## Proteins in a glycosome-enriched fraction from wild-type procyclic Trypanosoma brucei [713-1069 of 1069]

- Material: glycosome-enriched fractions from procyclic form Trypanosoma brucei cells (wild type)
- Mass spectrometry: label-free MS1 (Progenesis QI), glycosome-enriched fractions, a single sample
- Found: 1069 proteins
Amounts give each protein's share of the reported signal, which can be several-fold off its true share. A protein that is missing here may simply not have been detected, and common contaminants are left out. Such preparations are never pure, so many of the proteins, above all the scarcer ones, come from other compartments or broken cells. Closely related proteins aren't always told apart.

id	description	abundance (ppm)
Tb927.10.2980:mRNA-p1	proteasome regulatory non-ATPase subunit 11	17
Tb927.5.4380:mRNA-p1	kinetoplastid-specific phospho-protein phosphatase, putative	17
Tb927.3.2310:mRNA-p1		17
Tb927.7.640:mRNA-p1	hypothetical protein, conserved	17
Tb927.5.3390:pseudogenic_transcript-p1	ADG1, pseudogene	17
Tb927.9.12320:mRNA-p1	cystathione gamma lyase, putative	17
Tb11.v5.0176.1-p1	NAD(p)-dependent steroid dehydrogenase-like protein	17
Tb927.4.410:mRNA-p1		16
Tb927.8.4890:mRNA-p1	pol-associated gene 1	16
Tb927.11.11160:mRNA-p1	Low-affinity phosphate transporter PHO91 (fragment)	16
Tb927.11.5050:mRNA-p1	fumarate hydratase, class I	16
Tb927.5.1000:mRNA-p1	ubiquitin-conjugating enzyme E2, putative	16
Tb927.11.14960:mRNA-p1	pumilio/PUF RNA binding protein 7, putative	16
Tb927.6.4650:mRNA-p1	UV excision repair RAD23 protein, putative	16
Tb927.11.1740:mRNA-p1	intraflagellar transport protein 88	16
Tb927.11.13740:mRNA-p1	procyclic-enriched flagellar receptor adenylate cyclase 5	16
TB927.1.1240	cytidine triphosphate synthase, putative	16
Tb927.10.6200:mRNA-p1	hypothetical protein, conserved	16
Tb927.10.6780:mRNA-p1	vacuolar protein sorting-associated protein 45, putative	16
Tb927.8.2380:mRNA-p1	ABC transporter, putative	16
Tb927.8.4370:mRNA-p1	hypothetical protein, conserved	16
Tb927.8.4150:mRNA-p1	hypothetical protein, conserved	16
Tb11.v5.0594.1-p1	retrotransposon hot spot (RHS) protein, putative	16
Tb927.6.4480:mRNA-p1	valyl-tRNA synthetase, putative	16
TB927.1.2120	Calpain-like protein CALP1.3	16
Tb927.10.7090:mRNA-p1	Alternative oxidase, mitochondrial	16
Tb927.3.2490:mRNA-p1	hypothetical protein, conserved	16
Tb927.10.11810:mRNA-p1	hypothetical protein, conserved	16
Tb927.10.8730:mRNA-p1	ABC1 family, putative	15
Tb927.4.1020:mRNA-p1	serine-palmitoyl-CoA transferase, putative	15
Tb927.11.11590:mRNA-p1	Eukaryotic translation initiation factor 3 subunit E	15
Tb927.10.13040:mRNA-p1	procyclic-enriched flagellar receptor adenylate cyclase 4	15
Tb927.11.11690:mRNA-p1	Vacuolar proton pump subunit B, putative	15
Tb927.6.1550:mRNA-p1	Leucine-rich repeat, ribonuclease inhibitor subtype domain-containing protein	15
TB927.1.1580	electron transport protein SCO1/2, putative	15
Tb927.5.2570:mRNA-p1	eukaryotic translation initiation factor 3 subunit b	15
Tb927.10.2940:mRNA-p1	Soluble NSF attachment protein, SNAP, putative	15
Tb927.8.6240:mRNA-p1	STOP axonemal protein	15
Tb927.11.4210:mRNA-p1	U-box domain containing protein, putative	15
Tb927.2.1920:mRNA-p1	expression site-associated gene 5 (ESAG5) protein, putative	15
Tb927.7.5230:mRNA-p1	lanosterol synthase	15
Tb927.9.8260:mRNA-p1	serine peptidase, Clan S- , family S54, putative	15
Tb927.11.4910:mRNA-p1	predicted ankyrin repeat family protein	15
Tb927.9.8815:mRNA-p1	hypothetical protein	15
Tb927.10.13630:mRNA-p1	glucosidase, putative	15
VTC1	Vacuolar transporter chaperone complex subunit 1	15
Tb927.2.4230:mRNA-p1	NUP-1 protein, putative	14
Tb927.8.5600:mRNA-p1	transaldolase, putative	14
Tb927.11.11900:mRNA-p1	Coatomer subunit gamma	14
Tb927.6.2260:mRNA-p1	hypothetical protein, conserved	14
Tb927.9.14200:mRNA-p1	methyltransferase domain containing protein, putative	14
Tb927.8.5330:mRNA-p1	tyrosyl/methionyl-tRNA synthetase, putative	14
Tb11.v5.0763.1-p1	MIF4G domain containing protein, putative	14
Tb927.11.7380:mRNA-p1	glycerol-3-phosphate dehydrogenase (FAD-dependent), mitochondrial	14
Tb927.10.200:mRNA-p1	vacuolar ATP synthase, putative	14
Tb927.7.6090:mRNA-p1	eukaryotic translation initiation factor 3 subunit a	14
Tb927.11.10140:mRNA-p1	hypothetical protein, conserved	14
PIFTC3	Intraflagellar transport protein 56 homolog	14
Tb927.8.1170:mRNA-p1	eukaryotic translation initiation factor 3 subunit h	14
Tb927.7.1290:mRNA-p1	Protein of unknown function (DUF2012), putative	14
Tb927.5.3120:mRNA-p1	eukaryotic translation initiation factor 2 beta subunit, putative	14
Tb927.11.12060:mRNA-p1	Peroxisomal biogenesis factor 11 (PEX11), putative	14
Tb927.4.1970:mRNA-p1	Domain of unknown function DUF21, putative	14
Tb927.5.4330:mRNA-p1	dihydrolipoamide branched chain transacylase, putative	14
Tb927.4.4350:mRNA-p1	emp24/gp25L/p24 family/GOLD, putative	13
Tb927.9.10530:mRNA-p1	Flagellum attachment zone protein 4	13
Tb927.11.2670:mRNA-p1	Nucleoporin NUP59	13
Tb927.8.8310:mRNA-p1	chaperone protein DnaJ, putative	13
Tb927.3.2150:mRNA-p1	protein phosphatase 2C, putative	13
Tb927.10.9820:mRNA-p1	mitochondrial intermediate peptidase, putative	13
Tb927.11.8970:mRNA-p1	ribose 5-phosphate isomerase, putative	13
Tb927.9.7800:mRNA-p1	hypothetical protein, conserved	13
Tb927.10.830:mRNA-p1	adenylate kinase, putative	13
Tb927.2.3780:mRNA-p1	translation initiation factor IF-2, putative	13
Tb927.11.14880:mRNA-p1	Paraflagellar Rod Proteome Component 9, putative	13
Tb927.2.370:mRNA-p1	retrotransposon hot spot protein 1 (RHS1), putative	12
Tb927.10.15710:mRNA-p1	mitochondrial carrier protein	12
Tb927.10.10800:mRNA-p1	palmitoyl acyltransferase 2, putative	12
Tb927.11.11770:mRNA-p1	Eukaryotic translation initiation factor 4E-3	12
Tb927.7.5240:mRNA-p1	hypothetical protein, conserved	12
Tb927.8.3790:mRNA-p1	paraflagellar rod component, putative	12
Tb927.9.6370:mRNA-p1	hypothetical protein, conserved	12
Tb927.10.2370:mRNA-p1	Lupus La protein homolog, putative	12
Tb927.7.1110:mRNA-p1	asparagine synthetase a, putative	12
Tb927.4.1920:mRNA-p1	GPI transamidase subunit 16, putative	12
Tb927.3.750:mRNA-p1	SET domain containing protein, putative	12
Tb927.4.1080:mRNA-p1	V-type ATPase, A subunit, putative	12
Tb927.7.1140:mRNA-p1	trypanothione/tryparedoxin dependent peroxidase 3	12
Tb927.8.1960:mRNA-p1	hypothetical protein, conserved	12
Tb927.10.14720:mRNA-p1	peroxin 13	12
Tb927.11.15370:mRNA-p1	Importin subunit beta-4, putative	12
Tb927.7.5560:mRNA-p1	glucosamine-fructose-6-phosphate aminotransferase, putative	12
Tb927.10.11970:mRNA-p1	glutamine aminotransferase (GlnAT)	11
Tb927.10.2640:mRNA-p1	intraflagellar transport protein 81	11
Tb927.2.470:mRNA-p1	retrotransposon hot spot protein 4 (RHS4), putative	11
Tb927.11.14910:mRNA-p1	protein phosphatase 2C, putative	11
Tb927.10.11380:mRNA-p1	hypothetical protein, conserved	11
Tb927.11.2245:mRNA-p1	hypothetical protein	11
Tb927.8.5260:mRNA-p1	60S ribosomal protein L39, putative	11
Tb927.11.1260:mRNA-p1	copper-transporting ATPase-like protein, putative	11
Tb11.02.5420	NADPH-cytochrome p450 reductase, putative	11
Tb927.8.1600.1:mRNA-p1	lysyl-tRNA synthetase, putative	11
Tb927.1.190:pseudogenic_transcript-p1	retrotransposon hot spot protein (RHS, pseudogene), putative	10
Tb927.8.4820:mRNA-p1	eukaryotic translation initiation factor 4 gamma 3	10
Tb927.3.2870:mRNA-p1	multicopper oxidase, putative	10
Tb927.11.4770:pseudogenic_transcript-p1	retrotransposon hot spot protein (RHS, pseudogene), putative	10
Tb927.4.2070:mRNA-p1	antigenic protein, putative	10
Tb927.7.6910:mRNA-p1	Phosphatidylinositol 4-phosphate 5-kinase, putative	10
Tb927.3.4880:mRNA-p1	nucleosome assembly protein (NAP), putative	10
Tb927.8.1120:mRNA-p1	hypothetical protein, conserved	10
Tb927.3.1680:mRNA-p1	Eukaryotic translation initiation factor 3 subunit F	10
HslU1	ATP-dependent protease ATPase subunit HslU1	10
Tb927.11.3970:mRNA-p1	hypothetical protein, conserved	10
Tb927.11.13580:mRNA-p1	ubiquinone biosynthesis protein-like protein	9.8
Tb927.11.16970:mRNA-p1	protein phosphatase 4, putative	9.8
Tb927.3.5570:mRNA-p1	syntaxin, putative	9.8
Tb927.10.1860:mRNA-p1	hypothetical protein, conserved	9.7
Tb927.10.14490:mRNA-p1	hypothetical protein, conserved	9.7
Tb927.11.2540:mRNA-p1	hypothetical protein, conserved	9.6
Tb927.6.2060:mRNA-p1	histidyl-tRNA synthetase	9.6
Tb927.5.2280:mRNA-p1	acetyltransferase, putative	9.3
Tb927.11.10960:mRNA-p1	2OG-Fe(II) oxygenase superfamily, putative	9.1
Tb927.3.3490:mRNA-p1	High mobility group protein TDP1	9.1
Tb11.v5.0748.1-p1	ABC transporter, putative	9.1
Tb927.7.6660:mRNA-p1	chaperone protein DnaJ, putative	9.1
Tb927.11.11780:mRNA-p1	acyl-CoA dehydrogenase, putative	9.1
MKT1	Post-transcriptional regulator MKT1	9.1
Tb927.6.4070:mRNA-p1	hypothetical protein, conserved	8.9
Tb927.10.8020:mRNA-p1	prolyl endopeptidase	8.9
Tb927.7.2070:mRNA-p1	heat shock protein DNAJ, putative	8.9
Tb11.v5.0655.1-p1	trypanosome RHS family, putative	8.9
Tb927.10.10850:mRNA-p1	Protein argonaute-1	8.8
Tb927.7.190:mRNA-p1	thimet oligopeptidase, putative	8.8
Tb927.10.1660:mRNA-p1	hypothetical protein, conserved	8.8
Tb927.11.3070:mRNA-p1	ribosome assembly protein RRB1, putative	8.7
Tb927.11.4480:mRNA-p1	Flagellar radial spoke protein 4/6	8.7
Tb927.2.3080:mRNA-p1	cytochrome b5-dependent oleate desaturase	8.7
Tb927.8.570:mRNA-p1	proteasome regulatory non-ATP-ase subunit 10	8.7
Tb927.8.810:mRNA-p1	radial spoke protein RSP9, putative	8.6
Tb927.7.3370:mRNA-p1	Intraflagellar transport protein 74, putative	8.6
Tb927.9.3770:mRNA-p1	hypothetical protein, conserved	8.6
Tb927.11.1990:mRNA-p1	arginyl-tRNA synthetase, putative	8.6
Tb927.9.6290:mRNA-p1	arginine kinase	8.6
Tb927.10.5220:mRNA-p1	hypothetical protein, conserved	8.5
Tb927.10.5670:mRNA-p1	N-acetyltransferase subunit Nat1, putative	8.4
Tb927.9.12700:mRNA-p1	phospholipase A1, putative	8.4
Tb10.v4.0219:pseudogenic_transcript-p1	retrotransposon hot spot protein (RHS, pseudogene), putative	8.4
Tb927.2.6050:mRNA-p1	beta prime COP protein	8.3
Tb927.6.700:mRNA-p1	alanyl-tRNA synthetase, putative	8.3
Tb927.7.2510:mRNA-p1	endoplasmatic reticulum retrieval protein, putative	8.3
Tb11.v5.0624.1-p1	retrotransposon hot spot protein (PHS), putative	8.2
Tb927.5.1100:mRNA-p1	peroxisome targeting signal 1 receptor	8.2
Tb927.9.5890:mRNA-p1	solanesyl-diphosphate synthase, putative	8.1
Tb927.11.12040:mRNA-p1	hypothetical protein, conserved	8.1
Tb927.8.1510:mRNA-p1	ATP-dependent RNA helicase DBP2B, putative	8.1
Tb927.11.14100:mRNA-p1	Double RNA-binding domain containing protein 4	8
Tb927.9.9450:mRNA-p1	zinc finger protein family member, putative	8
Tb927.3.4820:mRNA-p1	acyltransferase, putative	7.9
Tb927.10.10840:mRNA-p1	Enriched in surface-labeled proteome protein 15	7.9
Tb927.10.6610:mRNA-p1	chaperone protein DnaJ, putative	7.9
Tb927.2.510:mRNA-p1	retrotransposon hot spot protein 4 (RHS4), putative	7.8
Tb927.5.940:mRNA-p1	NADH-dependent fumarate reductase, putative	7.8
Tb11.v5.0196.1-p1	Proteasome subunit A N-terminal signature/Proteasome subunit, putative	7.7
Tb927.9.1720:mRNA-p1	peroxisomal membrane protein 4, putative	7.7
Tb927.2.1180:mRNA-p1	retrotransposon hot spot protein 3 (RHS3), putative	7.7
Tb927.6.2230:mRNA-p1	RGG protein	7.7
Tb927.10.9900:mRNA-p1	ABC1 protein, putative	7.7
Tb927.3.4260:mRNA-p1	Acyl-coenzyme A thioesterase, putative	7.6
Tb927.2.280:mRNA-p1	retrotransposon hot spot protein 2 (RHS2), putative	7.6
Tb927.2.5970:mRNA-p1	hypothetical protein, conserved	7.6
Tb927.9.9210:mRNA-p1	60S ribosomal protein L37, putative	7.6
Tb927.10.14860:mRNA-p1	Complex 1 protein (LYR family), putative	7.6
Tb927.3.3610:mRNA-p1	peroxisomal targeting signal 2 receptor, putative	7.5
Tb927.7.2410:mRNA-p1	Dynamin family, putative	7.4
Tb927.10.9360:mRNA-p1	L-2-hydroxyglutarate dehydrogenase, mitochondrial, putative	7.4
Tb927.4.760:mRNA-p1	AP-1 adapter complex gamma subunit, putative	7.4
Tb927.9.1780:mRNA-p1	sec1 family transport protein, putative	7.4
Tb927.5.3800:mRNA-p1	glutamine hydrolysing (not ammonia-dependent) carbomoyl phosphate synthase, putative	7.4
Tb927.7.540:mRNA-p1	chaperone protein DnaJ, putative	7.4
Tb927.10.13740:mRNA-p1	synaptotagmin, putative	7.3
Tb927.11.13230:mRNA-p1	MSP (Major sperm protein) domain containing protein, putative	7.3
Tb927.11.10560:mRNA-p1	eukaryotic translation initiation factor 4 gamma 4	7.3
Tb927.11.6680:mRNA-p1	amino acid permease/transporter, putative	7.1
Tb927.9.11940:mRNA-p1	replication factor A protein 3, putative	7
Tb927.8.1940:mRNA-p1	endosomal integral membrane protein, putative	7
Tb927.3.1590:mRNA-p1	mitochondrial RNA binding complex 1 subunit	6.8
Tb927.10.1830:mRNA-p1	syntaxin, putative	6.8
Tb927.1.240:pseudogenic_transcript-p1	retrotransposon hot spot protein (RHS, pseudogene), putative	6.8
Tb11.1400	translation initiation factor eIF2B delta subunit, putative	6.7
Tb927.6.4380:mRNA-p1	Protein of unknown function (DUF544), putative	6.7
Tb927.10.14990:mRNA-p1	intraflagellar transport protein 80	6.7
Tb927.11.2520:mRNA-p1	UDP-n-acetylglucosamine pyrophosphorylase	6.7
Tb927.11.4840:mRNA-p1	hypothetical protein, conserved	6.7
Tb927.11.16030:mRNA-p1	proteasome regulatory non-ATP-ase subunit 7	6.6
Tb927.4.3640:mRNA-p1	serine threonine-protein phosphatase PP1, putative	6.6
Tb11.v5.0533.1-p1	retrotransposon hot spot (RHS) protein, putative	6.6
Tb927.6.4370:mRNA-p1	eukaryotic translation initiation factor 3 subunit d	6.5
Tb927.3.4750:mRNA-p1	Aminopeptidase M1, putative	6.5
Tb927.11.190:mRNA-p1	elongation factor, putative	6.5
Tb927.11.12160:mRNA-p1	hypothetical protein, conserved	6.3
Tb927.9.14070:mRNA-p1	short-chain dehydrogenase, putative	6.3
Tb927.9.6650:mRNA-p1	tRNA synthetases class II (A)/Threonyl and Alanyl tRNA synthetase second additional domain containing protein, putative	6.3
Tb11.v5.0489.1-p1	retrotransposon hot spot (RHS) protein, putative	6.2
Tb927.11.7170:mRNA-p1	seryl-tRNA synthetase	6.2
Tb927.7.2570:mRNA-p1	mitochondrial RNA binding protein 1	6.1
Tb927.9.10100:mRNA-p1	hypothetical protein, conserved	6.1
Tb927.9.11580:mRNA-p1	glycosomal membrane protein	6
Tb927.4.5130:mRNA-p1	KH domain/Domain of unknown function (DUF1771)/Smr domain containing protein, putative	6
Tb927.11.9130:mRNA-p1	Replication factor A protein 1	6
Tb927.3.2880:mRNA-p1	hypothetical protein, conserved	6
Tb927.8.7420:mRNA-p1	TerD domain containing protein, putative	6
Tb927.11.10540:mRNA-p1	hypothetical protein, conserved	5.9
Tb927.11.540.2-p1	ABC transporter, mitochondrial, putative	5.9
Tb927.6.2050:mRNA-p1	ribosome biogenesis regulatory protein (RRS1), putative	5.9
Tb927.11.11250:mRNA-p1	cytosolic malate dehydrogenase	5.9
Tb927.11.12920:mRNA-p1	hypothetical protein, conserved	5.9
Tb927.9.1440:mRNA-p1	Paraquat-inducible protein A, putative	5.8
Tb927.6.2720:mRNA-p1	calcium-binding protein, putative	5.8
Tb927.11.16320:mRNA-p1	hypothetical protein, conserved	5.7
Tb927.11.11950:mRNA-p1	cytochrome oxidase assembly protein, putative	5.7
FAZ1	Flagellar attachment zone protein 1	5.6
Tb927.2.5120:mRNA-p1	Vesicle-associated membrane protein 7	5.6
Tb927.11.15420:mRNA-p1	eukaryotic translation initiation factor 3 subunit k	5.5
Tb927.11.9640:mRNA-p1	glycyl-tRNA synthetase, putative	5.4
Tb927.10.7140:mRNA-p1	membrane-bound acid phosphatase 2	5.4
Tb927.11.14190:mRNA-p1	Staphylococcal nuclease homologue/Tudor domain containing protein, putative	5.2
Tb927.8.1720:mRNA-p1	phosphatidylglycerolphosphate synthase, mitochondrial	5.2
Tb927.10.8270:mRNA-p1	eukaryotic translation initiation factor 3 subunit c	5
Tb927.5.4460	Major vault protein	5
Tb927.4.3300:mRNA-p1	mitochondrial ATP-dependent zinc metallopeptidase, putative	5
Tb927.6.1140:mRNA-p1	dolichyl-P-Man:GDP-Man5GlcNAc2-PP-dolichyl alpha-1,2-mannosyltransferase, putative	5
Tb927.5.4420:mRNA-p1	nucleolar RNA helicase II, putative	5
Tb927.11.5400:mRNA-p1	signal recognition particle 54 kDa	5
Tb927.11.9860:mRNA-p1	EF-hand domain pair, putative	5
Tb927.10.770:mRNA-p1	RF-1 domain containing protein, putative	5
Tb927.11.3710:mRNA-p1	hypothetical protein, conserved	4.9
TB927.1.860	transmembrane protein, putative	4.9
Tb927.9.16160:pseudogenic_transcript-p1	variant surface glycoprotein (VSG, pseudogene), putative	4.9
ELO3	Fatty acid elongase 3	4.8
Tb927.11.1290:mRNA-p1	hypothetical protein, conserved	4.8
Tb927.10.3660:mRNA-p1	aspartate aminotransferase	4.8
Tb927.7.510:mRNA-p1	hypothetical protein, conserved	4.8
Tb927.9.6920:mRNA-p1	hypothetical protein, conserved	4.7
Tb927.11.8870:mRNA-p1	DEAD-box ATP-dependent RNA helicase, mitochondrial	4.7
Tb927.10.15330:mRNA-p1	CYTH domain containing protein, putative	4.7
Tb927.2.1260:pseudogenic_transcript-p1	expression site-associated gene 4 (ESAG4), degenerate	4.6
Tb927.8.580:mRNA-p1	hypothetical protein, conserved	4.6
Tb927.11.9670:mRNA-p1	aminomethyltransferase, mitochondrial, putative	4.6
Tb927.7.1130:mRNA-p1	trypanothione/tryparedoxin dependent peroxidase 2	4.5
Tb927.7.2500:mRNA-p1	proteasome regulatory ATPase subunit 1	4.4
Tb927.4.560	Cytoplasmic dynein 2 heavy chain (DYNC2H1), putative	4.4
Tb927.3.3940:mRNA-p1	RNA-binding protein, putative	4.4
Tb927.6.2210:mRNA-p1	hypothetical protein, conserved	4.4
Tb11.0840	Uncharacterized protein	4.3
Tb927.5.4480:mRNA-p1	paraflagellar rod component par4, putative	4.3
Tb927.11.3940:mRNA-p1	hypothetical protein, conserved	4.3
Tb927.5.2720:mRNA-p1	zinc finger protein ZPR1	4.3
Tb927.8.8020:mRNA-p1	monoglyceride lipase, putative	4.3
Tb927.2.2430:mRNA-p1	casein kinase II, alpha chain	4.3
Tb927.9.4200:mRNA-p1	fatty acyl CoA synthetase 2	4.2
Tb927.10.2880:mRNA-p1	Voltage-dependent calcium channel subunit, putative	4.2
Tb927.4.1250:mRNA-p1	peroxisome biogenesis factor 1, putative	4.2
Tb927.11.14700:mRNA-p1	hypothetical protein, conserved	4.1
Tb927.8.5760:mRNA-p1	Ankyrin repeats (many copies)/Alpha/beta hydrolase family, putative	4.1
Tb927.11.3860:mRNA-p1	hypothetical protein, conserved	4.1
Tb927.8.5560:mRNA-p1	hypothetical protein, conserved	4.1
Tb927.6.4740:mRNA-p1	importin-alpha re-exporter protein, putative	4
Tb927.9.5490:mRNA-p1	cation transporter, putative	3.9
Tb927.7.4480:mRNA-p1	adenosine 5'-monophosphoramidase, putative	3.9
Tb927.2.4090:mRNA-p1	signal recognition particle receptor beta subunit, putative	3.8
Tb927.11.7560:mRNA-p1	predicted WD40 repeat protein	3.8
Tb927.11.9220:mRNA-p1	proteasome regulatory non-ATP-ase subunit 2	3.8
Tb927.11.3580:mRNA-p1	Thiamin pyrophosphokinase, vitamin B1 binding domain containing protein, putative	3.8
Tb927.11.12530:mRNA-p1	Flagellum attachment zone protein 3	3.8
Tb927.11.12780.1-p1	ribonucleoside-diphosphate reductase small chain, putative	3.7
Tb927.11.13750:mRNA-p1	Ras-related protein Rab4	3.7
Tb927.3.3560:mRNA-p1	U-box domain containing protein, putative	3.6
Tb927.8.1240:mRNA-p1	electron transfer flavoprotein-ubiquinone oxidoreductase, putative	3.6
Tb927.11.2190:mRNA-p1	Domain of unknown function (DUF543), putative	3.6
Tb927.7.6460.2:mRNA-p1	Defective in exine formation 1 homolog, putative	3.5
Tb927.6.1640:mRNA-p1	single strand-specific nuclease, putative	3.5
Tb927.11.11470:mRNA-p1	Stumpy formation signalling pathway protein, putative	3.4
Tb927.11.2580:mRNA-p1	Present in the outer mitochondrial membrane proteome 11	3.4
Tb927.11.1680:mRNA-p1	vesicular-fusion protein SEC18, putative	3.3
Tb11.v5.0282.1-p1	expression site-associated gene (ESAG) protein, putative	3.3
Tb927.11.13510:mRNA-p1	hypothetical protein, conserved	3.3
Tb927.8.2570:mRNA-p1	hypothetical protein, conserved	3.2
Tb927.2.5280:mRNA-p1	Enriched in surface-labeled proteome protein 1	3.2
Tb927.11.9400:mRNA-p1	hypothetical protein, conserved	3.2
Tb927.11.3280:mRNA-p1	Kinesin-13 5, putative	3.1
Tb11.0120:pseudogenic_transcript-p1	variant surface glycoprotein (VSG, pseudogene), putative	3.1
Tb927.11.3700.1:mRNA-p1	Uncharacterised ACR, YagE family COG1723, putative	3
Tb927.10.13240:mRNA-p1	hypothetical protein, conserved	3
Tb927.4.600:mRNA-p1	Alpha/beta hydrolase family, putative	3
Tb927.8.4780:mRNA-p1	Flagellar Member 3	2.9
Tb927.10.3650:mRNA-p1	NADH-dependent fumarate reductase	2.9
Tb927.5.4060:mRNA-p1	Nicastrin, putative	2.9
Tb927.2.400:mRNA-p1	retrotransposon hot spot protein 2 (RHS2), putative	2.9
Tb927.11.11480:mRNA-p1	Trichohyalin, putative	2.8
Tb927.4.4940:mRNA-p1	hypothetical protein, conserved	2.8
Tb927.11.12500:mRNA-p1	hypothetical protein, conserved	2.8
Tb927.11.14170:mRNA-p1	hypothetical protein, conserved	2.8
Tb927.10.10280:mRNA-p1	microtubule-associated protein, putative	2.8
Tb927.10.15720:mRNA-p1	proteasome regulatory non-ATP-ase subunit 9	2.8
Tb927.10.12630:mRNA-p1	hypothetical protein, conserved	2.7
Tb927.8.1860:mRNA-p1	pitrilysin-like metalloprotease	2.6
Tb927.10.1490:mRNA-p1	Temperature dependent protein affecting M2 dsRNA replication, putative	2.6
Tb927.11.13220:mRNA-p1	phospholipid:diacylglycerol acyltransferase-like protein	2.6
Tb927.7.4310:mRNA-p1	pyridine nucleotide-disulphide oxidoreductase, putative	2.6
Tb927.10.170:mRNA-p1	pseudouridine synthase, Cbf5p	2.6
Tb927.8.7740:mRNA-p1	amino acid transporter, putative	2.6
Tb927.9.1380:mRNA-p1	hypothetical protein, conserved	2.4
Tb927.9.10470:mRNA-p1	hypothetical protein, conserved	2.4
Tb927.9.7720:mRNA-p1	predicted tetratricopeptide repeat protein	2.3
Tb927.9.11030:mRNA-p1	cAMP-dependent protein kinase catalytic subunit 2	2.3
Tb927.10.9190.1:mRNA-p1	isoleucyl-tRNA synthetase, putative	2.3
Tb927.5.3350:mRNA-p1	iron superoxide dismutase A, mitochondrial	2.3
Tb927.8.3770:mRNA-p1	Mitogen-activated protein kinase 10, putative	2.2
Tb927.9.3280:mRNA-p1	exopolyphosphatase	2.2
Tb927.5.1020:mRNA-p1	disulfide isomerase, putative	2.1
Tb927.11.5300:mRNA-p1	Kinesin-13 3, putative	2
Tb927.9.15000:mRNA-p1	proteasome complex subunit Rpn13 ubiquitin receptor, putative	2
Tb927.2.3180:mRNA-p1	kinetoplast polyadenylation/uridylation factor 1	2
Tb927.11.4900:mRNA-p1	WD40/YVTN repeat-like-containing protein	2
Tb927.7.3040:mRNA-p1	F-box and WD40 domain containing protein	1.9
Tb927.3.590:mRNA-p1	adenosine transporter, putative	1.9
Tb927.8.7680:mRNA-p1	amino acid transporter, putative	1.9
Tb927.11.15800:mRNA-p1	Tip Of Extending FAZ protein 1	1.8
Tb09.v4.0067:pseudogenic_transcript-p1	retrotransposon hot spot protein, pseudogene	1.8
Tb927.8.590:mRNA-p1	carnitine O-palmitoyltransferase, putative	1.8
Tb927.11.9050:mRNA-p1	p21-C-terminal region-binding protein, putative	1.7
Tb927.6.1650:mRNA-p1	single strand-specific nuclease, putative	1.7
Tb927.2.560:mRNA-p1	retrotransposon hot spot protein 4 (RHS4), putative	1.6
Tb927.9.4500:mRNA-p1	heat shock protein, putative	1.6
Tb927.11.350:mRNA-p1	RNA-binding protein, putative	1.6
Tb927.7.7040:mRNA-p1	methylthioadenosine phosphorylase, putative	1.5
Tb927.8.2720:mRNA-p1	Putative serine esterase (DUF676), putative	1.5
Tb927.6.3500:mRNA-p1	endosomal trafficking protein RME-8, putative	1.5
Tb11.0350	Uncharacterized protein	1.4
Tb927.2.240:mRNA-p1	retrotransposon hot spot protein 5 (RHS5), putative	1.4
Tb927.11.4320:mRNA-p1	Uncharacterized ACR, COG1678, putative	1.4
Tb927.9.15810:mRNA-p1	retrotransposon hot spot protein 3 (RHS3), putative	1.3
Tb927.3.5130:mRNA-p1	exonuclease, putative	1.3
Tb927.11.14360:mRNA-p1	mitochondrial carrier protein	1.3
Tb09.v4.0013	retrotransposon hot spot (RHS) protein, putative	1.3
Tb927.7.3330:mRNA-p1	Flagellar attachment zone protein 10	1.3
Tb11.v5.0326.1-p1	retrotransposon hot spot (RHS) protein, putative	1.3
Tb927.10.190:mRNA-p1	40S ribosomal protein S6, putative	1.2
Tb927.8.3270:mRNA-p1	hypothetical protein	1.2
Tb927.8.7610:mRNA-p1	amino acid transporter 1, putative	1.1
Tb927.5.2160:mRNA-p1	conserved protein	1.1
Tb927.11.15040:mRNA-p1	Chaperonin HSP60, mitochondrial	0.71
Tb927.11.17040:mRNA-p1	procyclic-enriched flagellar receptor adenylate cyclase 1	0.58
Tb927.1.700:mRNA-p1	phosphoglycerate kinase	0.54
Tb927.10.11570:mRNA-p1	hypothetical protein, conserved	0.51
Tb927.11.3850:mRNA-p1	AMP deaminase, putative	0.38
Tb927.10.4430:mRNA-p1	pumillo RNA binding protein PUF1	0.18